# Sus scrofa ATP6V0D1 – V-type proton ATPase subunit

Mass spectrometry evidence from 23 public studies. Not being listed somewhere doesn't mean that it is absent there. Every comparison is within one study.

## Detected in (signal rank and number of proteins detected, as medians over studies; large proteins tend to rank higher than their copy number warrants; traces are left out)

  caudate nucleus; no. 220 of 5100 (1 study)
  pituitary gland; no. 250 of 6400 (1 study)
  cerebral cortex; no. 240 of 4600 (1 study)
  anterior pituitary cells; no. 660 of 6400 (1 study)
  kidney; no. 790 of 3300 (1 study)
  liver; no. 1100 of 5600 (1 study)
  pancreas; no. 1400 of 6000 (1 study)
  proximal colon; no. 1000 of 3500 (1 study)
  lung; no. 1400 of 6100 (1 study)
  lung; no. 960 of 2800 (2 studies, 370 to 1500)
  IPEC-J2 cells; no. 920 of 2000 (1 study)
  IPEC-J2 cells (Sus scrofa with Salmonella enterica); no. 950 of 2100 (1 study)
  peripheral blood mononuclear cells; no. 1200 of 2800 (1 study)
  glomerulus; no. 930 of 1400 (1 study)
  lung lower lobe; no. 1600 of 3200 (1 study)
  heart; no. 1400 of 2400 (1 study)
  airway leukocytes; no. 1500 of 2400 (1 study)
  endometrium; no. 2100 of 5100 (1 study)
  lung upper lobe; no. 1600 of 2900 (1 study)
  granulosa cells; no. 2000 of 3700 (2 studies, 1900 to 2100)
  cecum; no. 2000 of 3500 (1 study)
  distal colon; no. 2200 of 3200 (1 study)
  left atrium; no. 3000 of 5200 (1 study)
  right atrium; no. 3100 of 5200 (1 study)
  right ventricle; no. 3300 of 5000 (1 study)
  longissimus dorsi muscle; no. 3500 of 5100 (1 study)

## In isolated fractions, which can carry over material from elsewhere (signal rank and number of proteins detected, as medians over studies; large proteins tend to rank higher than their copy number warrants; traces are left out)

  gastric parietal cells, stimulation-associated vesicles; no. 360 of 2400 (1 study)
  gastric parietal cells, tubulovesicles; no. 520 of 2400 (1 study)

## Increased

  Duchenne muscular dystrophy model (DMD exon 52 deletion) vs wild type [skeletal muscle (tibialis cranialis) of 3.5-month-old pigs]: 3.1x (n=3)

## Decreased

  6 months vs 0 months old, large-body Lijiang pigs [longissimus dorsi muscle of large-body Lijiang pigs]: 1.5x (n=3)